Title: eIF3m – Eukaryotic translation initiation factor 3 subunit M in Drosophila melanogaster

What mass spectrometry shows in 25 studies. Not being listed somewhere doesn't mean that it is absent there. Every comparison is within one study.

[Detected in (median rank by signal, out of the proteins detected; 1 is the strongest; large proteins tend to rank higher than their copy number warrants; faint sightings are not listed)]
S2R+ cells — #270 of 4200 (1 study)
trachea — #140 of 700 (1 study)
preblastoderm embryo extract — #350 of 2500 (1 study)
testis — #540 of 5700 (1 study)
embryo — #330 of 1600 (1 study)
S2 cells — #400 of 1400 (1 study)
flight muscle — #520 of 2200 (1 study)
midgut — #440 of 1400 (3 studies, 270 to 580)
larva — #860 of 5100 (2 studies, 490 to 1200)
S2 cells (Drosophila melanogaster with Cricket paralysis virus) — #440 of 1400 (1 study)
whole body — #860 of 4900 (2 studies, 500 to 1200)
head — #940 of 4600 (4 studies, 490 to 1700)
male accessory gland — #550 of 1500 (1 study)
prepupa — #1400 of 6900 (1 study)
female reproductive tract — #810 of 1700 (1 study)

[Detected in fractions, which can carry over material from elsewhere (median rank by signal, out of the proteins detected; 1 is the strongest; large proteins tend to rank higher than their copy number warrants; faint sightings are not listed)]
embryo, nucleus — #310 of 3600 (1 study)
L2-4 cells, final pellet — #300 of 3300 (1 study)
S2 cells, lipid droplets — #350 of 4100 (1 study)
L2-4 cells, cytoplasm — #540 of 3300 (1 study)
L2-4 cells, chromatin — #540 of 3400 (1 study)
L2-4 cells, membranes — #590 of 3900 (1 study)
Kc167 cells, nucleus — #750 of 3600 (1 study)
L2-4 cells, soluble nuclear extract — #850 of 3800 (1 study)

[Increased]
dissected guts of adult female Drosophila melanogaster | P. entomophila infection (16 h) vs uninfected | 2.2× (n=5)
indirect flight muscles of adult Drosophila melanogaster | salm knockdown vs wild type | 1.5× (n=2)

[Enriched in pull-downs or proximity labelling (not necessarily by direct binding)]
anti-GFP pull-downs from ovaries of transgenic Drosophila melanogaster flies | Vasa-GFP pull-down vs GFP alone | 3.2× (n=3)
oligo-dT polyA+ RNA pull-downs from Drosophila S2 cells | UV crosslinked vs non-crosslinked | quantified only in UV (n=3)
oligo-dT polyA+ RNA pull-downs from Drosophila S2 cells | formaldehyde crosslinked vs non-crosslinked | 9.5× (n=3)